Daphnia magna EOG090X0L97 – EOG090X0L97

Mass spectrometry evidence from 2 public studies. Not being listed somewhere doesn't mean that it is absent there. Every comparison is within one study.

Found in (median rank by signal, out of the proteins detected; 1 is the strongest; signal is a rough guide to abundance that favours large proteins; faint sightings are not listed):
• whole body [#930 of 4400 (1 study)]
• gut [#1100 of 5000 (1 study)]
• whole organism [#760 of 2300 (1 study)]